## ATP12 (Protein ATP12, mitochondrial) in Saccharomyces cerevisiae [P22135]

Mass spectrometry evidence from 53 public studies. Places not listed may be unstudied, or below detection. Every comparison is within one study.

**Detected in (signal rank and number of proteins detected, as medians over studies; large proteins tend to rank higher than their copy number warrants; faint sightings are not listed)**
* meiotic cells [#1500 of 2600 (1 study)]
* cultured cells [#1900 of 3700 (45 studies, middle half 1500 to 2200)]

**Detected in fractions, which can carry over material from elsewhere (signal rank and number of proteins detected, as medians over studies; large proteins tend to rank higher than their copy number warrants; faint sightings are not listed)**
* cultured cells, mitochondria [#290 of 2600 (7 studies, 120 to 730)]
* cultured cells, 3,000 g pellet [#940 of 3900 (1 study)]
* cultured cells, 1,000 g pellet [#1000 of 3900 (1 study)]

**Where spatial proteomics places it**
* mitochondrion [yeast cells]

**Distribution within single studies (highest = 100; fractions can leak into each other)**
* fractions of cultured cells: 3,000 g pellet 100, 1,000 g pellet 80, 6,000 g pellet 21

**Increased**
* chromatin fraction of alpha-factor G1-arrested Saccharomyces cerevisiae cells; Zeocin vs untreated, in wild-type cells: 1.3-fold (n=3)
* clarified lysate of Saccharomyces cerevisiae BY4742 cells from log-phase culture; desiccated and rehydrated soluble fraction vs total lysate: 1.8-fold (n=3)
* Saccharomyces cerevisiae cells; ethanol vs glucose as carbon source, wild type: 3-fold (n=4)

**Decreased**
* Saccharomyces cerevisiae chemostat cultures at dilution rate 0.2 per hour; nitrogen limitation (C/N 50) vs carbon limitation: 1.7-fold (n=2)
* Saccharomyces cerevisiae chemostat cultures at dilution rate 0.2 per hour; nitrogen limitation (C/N 115) vs carbon limitation: 2.1-fold (n=2)
* Saccharomyces cerevisiae cells; 2 h recovery vs YPE growth, wild type: 1.6-fold (n=3)
* diploid SK1 budding yeast cells; 10 h vs 0 h in sporulation medium: 1.9-fold (n=3)

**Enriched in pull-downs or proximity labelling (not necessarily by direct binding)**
* streptavidin pull-downs of desthiobiotin-labeled proteins from Saccharomyces cerevisiae cells; DestniID-Odc1 proximity labeling vs empty-vector control: 8.1-fold (n=3)